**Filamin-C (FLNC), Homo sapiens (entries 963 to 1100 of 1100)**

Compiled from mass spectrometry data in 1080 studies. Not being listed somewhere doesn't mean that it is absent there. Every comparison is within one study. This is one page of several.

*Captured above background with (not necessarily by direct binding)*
anti-HA pull-downs of the chromatin fraction from human U2OS SPT6-AID cells; HA-RPB3 pull-down vs untagged control pull-down: 2.4x (n=3)
streptavidin pull-downs of biotinylated proteins from human U-2 OS cells expressing TurboID-RPA2-mCherry-Cry2 vs streptavidin pull-downs of biotinylated proteins from human U-2 OS cells expressing TurboID-mCherry-Cry2; TurboID-RPA2 with blue light vs TurboID-mCherry-Cry2 with blue light: 2.4x (n=6, technical repeats)
APEX2-FLAG-LC3B proximity-labeling pull-downs of autophagosome-enriched fractions from human U2OS cells; APEX2 biotinylation with H2O2 vs no H2O2 control, both DMSO: 6.6x (n=4)

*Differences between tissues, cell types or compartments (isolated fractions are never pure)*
guanidine-HCl extracts of thoracic aortic aneurysm tissue from patients; anion exchange late peak vs protein extract: 1.8x higher (n=4)
Homo sapiens; blood outgrowth endothelial cells vs umbilical vein endothelial cells, both untreated: 2.2x higher (n=3)
extracellular vesicles isolated by density gradient from postmortem brain tissue of individuals with Alzheimer's disease; density fraction 4 (endo-lysosomal-enriched EVs) vs fraction 1 (plasma membrane-enriched EVs): 1.7x lower (n=8)
extracellular vesicles isolated by density gradient from postmortem brain tissue of individuals with Alzheimer's disease; density fraction 8 vs fraction 1: 2.2x lower (n=5)
Homo sapiens culture medium; CAF secretome vs colorectal cancer cell secretome: 3x higher (n=9)
Homo sapiens; cancer-associated fibroblasts vs cancer cell lines: 39x higher (n=3)
Homo sapiens cardiac progenitor cells extracellular vesicles; P1 subpopulation vs unfractionated bulk sEVs: 2.7x lower (n=4)
Homo sapiens cardiac progenitor cells extracellular vesicles; P2 subpopulation vs unfractionated bulk sEVs: 8.1x lower (n=4)
small extracellular vesicles from human cardiac progenitor cell cultures, SEC-separated; P1 vs P2 subpopulation: 3.1x higher (n=4)
small extracellular vesicles from human cardiac progenitor cell cultures, SEC-separated; P3 vs P2 subpopulation: 5.9x higher (n=4)
Homo sapiens CD4+ T cells; nucleus vs cytosol, resting cells: 1.8x lower (n=3)
Homo sapiens CD4+ T cells; membrane/organelle fraction vs cytosol, resting cells: 2.2x lower (n=3)
Homo sapiens; embryonic stem cells vs foreskin fibroblasts: 16x lower (n=3)
laser-capture microdissected formalin-fixed lung tissue from humans; epithelium overlying fibroblastic foci vs IPF alveoli: 2.7x higher (n=11)
laser-microdissected epithelial cells from human fallopian tube lesions and high-grade serous carcinoma; FOXJ1-positive vs FOXJ1-negative epithelium: 1.5x lower (n=25)
Homo sapiens; fibroblasts vs embryonic stem cells: 2.9x higher (n=3)
Homo sapiens; fibroblastic focus vs adjacent alveoli: 11x higher (n=6)
laser-capture microdissected formalin-fixed lung tissue from humans; fibroblastic foci vs IPF alveoli: 63x higher (n=12)
Homo sapiens; fibroblasts vs iPSCs: 6.8x higher (n=3)
Homo sapiens; foreskin fibroblasts vs H9 embryonic stem cells: 4.8x higher (n=3)
Homo sapiens; foreskin fibroblasts vs HS980 embryonic stem cells: 3.7x higher (n=3)
Homo sapiens foreskin fibroblasts; nuclear vs cytoplasmic fraction, mock-infected: 4.7x lower (n=3)
Homo sapiens; tumor cell regions vs cancer-associated fibroblast regions: 6x lower (n=3)
Homo sapiens plasma membrane; HBMEC/ciB vs hCMEC/D3 plasma membrane: 1.6x higher (n=3)
Homo sapiens; HCT116 vs HCT15 cells, both with BSA vehicle: quantified only in HCT116 BSA (n=6)
human HEK293T cells expressing cleavable epitope-tagged REEP5; microsomes vs cell lysate: 1.8x lower (n=3)
human HEK293T cells expressing cleavable epitope-tagged SEC61b; microsomes vs cell lysate: 1.5x lower (n=3)
Homo sapiens; hepatic stellate cells vs hepatocytes: 75x higher (n=3)
Homo sapiens; HepG2 cells vs PH5CH hepatocytes: 120x lower (n=3)
Homo sapiens; HT-29 cells vs iPSCs: 5.6x lower (n=3)
Homo sapiens; HUVECs vs iPSCs: 25x higher (n=3)
Homo sapiens; hiPS cells vs HEK293 cells, both carrying inducible KRAB-dCas9: 3x lower (n=3)
Homo sapiens iPSC-derived cortical neurons; neurites vs somata, wild-type ZNF804A: 1.5x higher (n=5)
Homo sapiens; KURAMOCHI vs OVSAHO cells: 7.9x higher (n=6)
Homo sapiens; KURAMOCHI vs NIHOVCAR3 cells: 9.8x higher (n=6)
Homo sapiens; KURAMOCHI vs CAOV3 cells: 4.8x higher (n=6)
sorted cells of the IDH1-mutant astrocytoma-derived line LGG275 after growth factor withdrawal; CD44-negative GLAST-negative oligodendrocyte-like cells vs CD44-positive GLAST-positive astrocyte-like cells: 2.6x lower (n=3)
Homo sapiens; liver sinusoidal endothelial cells vs hepatocytes: 17x higher (n=3)
laser-microdissected formalin-fixed paraffin-embedded lung sections from people with idiopathic pulmonary fibrosis; blood vessels vs alveoli: 7.1x higher (n=3)
extracellular vesicles from human MDA-MB-231 breast cancer cells; MoVes vs small EVs: 2.6x higher (n=3)
serum-free conditioned medium of human MRC5 lung fibroblasts; extracellular vesicle fraction vs soluble factor fraction: 2.6x lower (n=5)
human neural stem cells; nucleus vs whole cell input: 1.9x lower (n=4)
human neural stem cells; nucleus vs cytosol: 2.3x lower (n=4)
Homo sapiens; stroma vs tumor epithelium: 16x higher (n=15)
Homo sapiens; RKO cells vs iPSCs: 4.2x lower (n=3)
Homo sapiens; tumor cell compartment vs stroma compartment, primary tumor: 89x lower (n=12)
formalin-fixed paraffin-embedded mid-gestation human fetal brain tissue (14-16 gestational weeks); spinal cord vs cerebral cortex: 21x higher (n=6)
Homo sapiens trophectoderm stem cells; extruded nanovesicles vs whole cell lysate: 3x lower (n=5)
Homo sapiens trophectoderm stem cells; extracellular vesicles vs whole cell lysate: 2.3x lower (n=6)
Homo sapiens; visceral vs subcutaneous adipose tissue: 1.8x higher (n=32)

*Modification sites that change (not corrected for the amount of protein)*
K1014 ubiquitylation (GlyGly on lysine) (Q14315): left atrial appendage tissue of patients undergoing cardiac valve surgery; atrial fibrillation vs sinus rhythm: 6.5x higher (n=3)
K1394 acetylation (Q14315): human HAP1 cells; HDAC3 knockout with catalytically inactive HDAC3 vs wild type: 2x higher (n=3)
K1907 acetylation (Q14315): human HAP1 cells; HDAC3 knockout with catalytically inactive HDAC3 vs wild type: 2.1x higher (n=3)
K2630 acetylation (Q14315): human HAP1 cells; HDAC3 knockout with catalytically inactive HDAC3 vs wild type: 1.4x higher (n=3)
K2701 acetylation (Q14315): human HAP1 cells; HDAC3 knockout with catalytically inactive HDAC3 vs wild type: 1.5x higher (n=3)
S1251 phosphorylation (Q14315): human cardiac myocytes (HCM) in culture; 10% serum (10 min) vs untreated: 1.8x lower (n=4)
S1256 phosphorylation (Q14315): human OVCAR-8 ovarian cancer cells; brigatinib (2.5 µM, 24 h) vs untreated: 1.5x lower (n=3)
S1540 phosphorylation (Q14315): human cardiac myocytes (HCM) in culture; 10% serum (10 min) vs untreated: 3.7x lower (n=4)
S1624 phosphorylation (Q14315): human RPE-1 retinal pigment epithelial cells; DYRK1A(WT)-SFB overexpression vs parental: 1.3x higher (n=4)
S1728 phosphorylation (Q14315): differentiated human SGBS adipocytes at day 12 vs human SGBS preadipocytes; differentiated adipocytes (solvent) vs preadipocytes: 3.7x lower (n=4)
S2146 phosphorylation (Q14315): human cardiac myocytes (HCM) in culture; 10% serum (10 min) vs untreated: 2.3x higher (n=4)
S2146 phosphorylation (Q14315): human ML-1 cells; 10% serum (10 min) vs untreated: 2.6x higher (n=4)
S2146 phosphorylation (Q14315): human retinal pigment epithelial cells; okadaic acid vs untreated: 2.7x higher (n=3)
S2181 phosphorylation (Q14315): human retinal pigment epithelial cells; USP7 inhibitor (2 h) vs untreated: 1.5x higher (n=3)
S2181 phosphorylation (Q14315): human retinal pigment epithelial cells; USP7 inhibitor (4 h) vs untreated: 1.5x higher (n=2)
S2181 phosphorylation (Q14315): human retinal pigment epithelial cells; okadaic acid vs untreated: 4.4x higher (n=3)
S2181 phosphorylation (Q14315): human RPE-1 retinal pigment epithelial cells; DYRK1A(WT)-SFB overexpression vs parental: 2x lower (n=4)
S2181 phosphorylation (Q14315): human RPE-1 retinal pigment epithelial cells; kinase-dead DYRK1A(K188R)-SFB vs wild-type DYRK1A-SFB overexpression: 2.2x higher (n=4)
S2182 phosphorylation (Q14315): human RPE-1 retinal pigment epithelial cells; DYRK1A(WT)-SFB overexpression vs parental: 1.8x lower (n=4)
S2233 phosphorylation (Q14315): human ACHN kidney cancer cells with RICTOR shRNA vs human ACHN kidney cancer cells with scrambled shRNA; RICTOR shRNA vs scrambled shRNA, both after ionizing irradiation: 2.6x lower (n=4)
S2233 phosphorylation (Q14315): human cardiac myocytes (HCM) in culture; 10% serum (10 min) vs untreated: 1.7x higher (n=4)
S2233 phosphorylation (Q14315): human HCT116 cells; Salmonella infection (2 h) vs uninfected: 1.6x higher (n=3)
S2233 phosphorylation (Q14315): human foreskin fibroblast HFF-1 cells; monkeypox virus infection (12 h) vs mock: 2x higher (n=5)
S2233 phosphorylation (Q14315): human foreskin fibroblast HFF-1 cells; monkeypox virus infection (24 h) vs mock: 2.1x higher (n=5)
S2233 phosphorylation (Q14315): human HMEC-1 microvascular endothelial cells; cardiac progenitor cell EVs (30 min) vs PBS: 2.3x higher (n=3)
S2233 phosphorylation (Q14315): human HMEC-1 microvascular endothelial cells; calcium ionophore-derived EVs (30 min) vs PBS: 1.5x higher (n=3)
S2233 phosphorylation (Q14315): human MDA-MB-231 breast cancer cells; 500 nM HSND80 (24 h) vs DMSO: 2.3x higher (n=4)
S2233 phosphorylation (Q14315): human MIA PaCa-2 cells; 10% serum (10 min) vs untreated: 3x higher (n=4)
S2233 phosphorylation (Q14315): human ML-1 cells; 10% serum (10 min) vs untreated: 2.5x higher (n=4)
S2233 phosphorylation (Q14315): human OVCAR5 ovarian cancer cells; cisplatin for 24 h vs untreated, V5 control cells: 2.8x lower (n=4)
S2233 phosphorylation (Q14315): human OVCAR5 ovarian cancer cells; cisplatin for 24 h vs untreated, V5-CT45 cells: 3.1x lower (n=4)
S2233 phosphorylation (Q14315): human PANC-1 pancreatic carcinoma cells; vvDD-IL2 vaccinia virus infection vs mock: 1.5x lower (n=4)
S2233 phosphorylation (Q14315): human PC-3 prostate cancer cells, serum-starved overnight; clustered ephrin-A1-Fc (20 min) vs Fc control: 3.5x lower (n=4)
S2233 phosphorylation (Q14315): human retinal pigment epithelial cells; USP7 inhibitor (2 h) vs untreated: 1.7x higher (n=3)
S2233 phosphorylation (Q14315): human retinal pigment epithelial cells; USP7 inhibitor (4 h) vs untreated: 2.4x higher (n=2)
S2233 phosphorylation (Q14315): human retinal pigment epithelial cells; okadaic acid vs untreated: 23x higher (n=3)
S2233 phosphorylation (Q14315): differentiated human SGBS adipocytes at day 12; 2 µM rosiglitazone vs solvent control: 5.6x higher (n=4)
S2233 phosphorylation (Q14315): differentiated human SGBS adipocytes at day 12 vs human SGBS preadipocytes; differentiated adipocytes (solvent) vs preadipocytes: 1000x lower (n=4)
S2233 phosphorylation (Q14315): human SH-SY5Y neuroblastoma cells, serum-starved for 4 h; 1Ins analog (10 nM, 15 min) vs unstimulated: quantified only in 1Ins analog (n=6)
S2233 phosphorylation (Q14315): human pluripotent stem cells differentiating into cerebral organoids; 1 day vs 0 min of differentiation: 1.6x higher (n=4)
S2233 phosphorylation (Q14315): human pluripotent stem cells differentiating into cerebral organoids; 4 days vs 0 min of differentiation: 1.8x higher (n=4)
S2233 phosphorylation (Q14315): human pluripotent stem cells differentiating into cerebral organoids; 8 days vs 0 min of differentiation: 3.3x higher (n=4)
S2233 phosphorylation (Q14315): human SW-480 colorectal adenocarcinoma cells; LB-100 (4 µM, 12 h) vs untreated: 2.1x higher (n=4)
S2236 phosphorylation (Q14315): human PC-3 prostate cancer cells, serum-starved overnight; clustered ephrin-A1-Fc (20 min) vs Fc control: 2.9x higher (n=4)
S2236 phosphorylation (Q14315): human retinal pigment epithelial cells; USP7 inhibitor (2 h) vs untreated: 1.7x higher (n=3)
S2236 phosphorylation (Q14315): human retinal pigment epithelial cells; USP7 inhibitor (4 h) vs untreated: 2x higher (n=2)
S2236 phosphorylation (Q14315): human retinal pigment epithelial cells; okadaic acid vs untreated: 7.1x higher (n=3)
S2236 phosphorylation (Q14315): human RPE-1 retinal pigment epithelial cells; DYRK1A(WT)-SFB overexpression vs parental: 1.6x lower (n=4)
S2236 phosphorylation (Q14315): human RPE-1 retinal pigment epithelial cells; kinase-dead DYRK1A(K188R)-SFB vs wild-type DYRK1A-SFB overexpression: 1.3x higher (n=4)
S2461 phosphorylation (Q14315): differentiated human SGBS adipocytes at day 12; 2 µM rosiglitazone vs solvent control: 5.1x lower (n=4)
S2598 phosphorylation (Q14315): human cardiac myocytes (HCM) in culture; 10% serum (10 min) vs untreated: 1.6x lower (n=4)
S2598 phosphorylation (Q14315): human MDA-MB-231 breast cancer cells; 500 nM HSND80 (4 h) vs DMSO: 2.7x lower (n=4)
S2598 phosphorylation (Q14315): human ML-1 cells; 10% serum (10 min) vs untreated: 2.1x lower (n=4)
S2598 phosphorylation (Q14315): human OVCAR5 ovarian cancer cells; cisplatin for 24 h vs untreated, V5 control cells: 4.9x lower (n=4)
S2623 phosphorylation (Q14315): human cardiac myocytes (HCM) in culture; 10% serum (10 min) vs untreated: 2.9x higher (n=4)
S2623 phosphorylation (Q14315): left ventricle myocardium of adult humans; advanced heart failure vs non-failing control: 2.2x lower (n=8)
S2623 phosphorylation (Q14315): human ML-1 cells; 10% serum (10 min) vs untreated: 32x higher (n=4)
S2623 phosphorylation (Q14315): human RPE1 epithelial cells; DYRK1B-SFB overexpression (doxycycline, 36 h) vs DYRK1B control line: 2.1x higher (n=2)
S2623 phosphorylation (Q14315): human RPE-1 retinal pigment epithelial cells; kinase-dead DYRK1A(K188R)-SFB vs wild-type DYRK1A-SFB overexpression: 1.9x higher (n=4)
S2624 phosphorylation (Q14315): human cardiac myocytes (HCM) in culture; 10% serum (10 min) vs untreated: 3.2x higher (n=4)
S2624 phosphorylation (Q14315): human ML-1 cells; 10% serum (10 min) vs untreated: 4.6x higher (n=4)
S2624 phosphorylation (Q14315): human OVCAR5 ovarian cancer cells; cisplatin for 24 h vs untreated, V5 control cells: 1.7x lower (n=4)
S2624 phosphorylation (Q14315): human OVCAR5 ovarian cancer cells; cisplatin for 24 h vs untreated, V5-CT45 cells: 3.2x lower (n=4)
S2624 phosphorylation (Q14315): human retinal pigment epithelial cells; okadaic acid vs untreated: 6.5x higher (n=3)
S2624 phosphorylation (Q14315): human RPE-1 retinal pigment epithelial cells; DYRK1A(WT)-SFB overexpression vs parental: 1.7x lower (n=4)
S2624 phosphorylation (Q14315): human RPE-1 retinal pigment epithelial cells; kinase-dead DYRK1A(K188R)-SFB vs wild-type DYRK1A-SFB overexpression: 1.9x higher (n=4)
S2627 phosphorylation (Q14315): human retinal pigment epithelial cells; okadaic acid vs untreated: 5.8x higher (n=3)
S2655 phosphorylation (Q14315): human cardiac myocytes (HCM) in culture; 10% serum (10 min) vs untreated: 1.7x lower (n=4)
S2714 phosphorylation (Q14315): human RPE-1 retinal pigment epithelial cells; DYRK1A(WT)-SFB overexpression vs parental: 1.4x lower (n=4)
S2718 phosphorylation (Q14315): human retinal pigment epithelial cells; USP7 inhibitor (2 h) vs untreated: 3.4x higher (n=3)
S2718 phosphorylation (Q14315): human retinal pigment epithelial cells; USP7 inhibitor (4 h) vs untreated: 6.1x higher (n=2)
S2718 phosphorylation (Q14315): human retinal pigment epithelial cells; okadaic acid vs untreated: 1.7x higher (n=3)
T1079 phosphorylation (Q14315): human RPE1 epithelial cells; DYRK1B-SFB overexpression (doxycycline, 36 h) vs DYRK1B control line: 2.1x higher (n=2)
T1079 phosphorylation (Q14315): human RPE-1 retinal pigment epithelial cells; DYRK1A(WT)-SFB overexpression vs parental: 1.9x higher (n=4)
T1079 phosphorylation (Q14315): human RPE-1 retinal pigment epithelial cells; kinase-dead DYRK1A(K188R)-SFB vs wild-type DYRK1A-SFB overexpression: 2.1x lower (n=4)
T2175 phosphorylation (Q14315): human cardiac myocytes (HCM) in culture; 10% serum (10 min) vs untreated: 3.5x higher (n=4)
T2238 phosphorylation (Q14315): human HEK293 cells; MK2206 Akt inhibitor vs DMSO, both with IGF1: 1.9x lower (n=3)
T2238 phosphorylation (Q14315): human retinal pigment epithelial cells; USP7 inhibitor (4 h) vs untreated: 2x higher (n=2)
T2238 phosphorylation (Q14315): human retinal pigment epithelial cells; okadaic acid vs untreated: 9.6x higher (n=3)
T2238 phosphorylation (Q14315): differentiated human SGBS adipocytes at day 12 vs human SGBS preadipocytes; differentiated adipocytes (solvent) vs preadipocytes: 3x lower (n=4)
T2446 phosphorylation (Q14315): left ventricle myocardium of adult humans; advanced heart failure vs non-failing control: 2.6x higher (n=8)
T2446 phosphorylation (Q14315): differentiated human SGBS adipocytes at day 12; 2 µM rosiglitazone vs solvent control: 3.7x lower (n=4)
T2446 phosphorylation (Q14315): differentiated human SGBS adipocytes at day 12 vs human SGBS preadipocytes; differentiated adipocytes (solvent) vs preadipocytes: 1.8x higher (n=4)
Y1865 phosphorylation (Q14315): human PANC-1 pancreatic carcinoma cells; vvDD-IL2 vaccinia virus infection vs mock: 1.5x lower (n=4)
Y336 phosphotyrosine (Q14315): orthotopic xenograft tumours of human HPAF-II pancreatic cancer cells in NSG mice; ETC-159 (56 h) vs vehicle: 1.9x lower (n=5)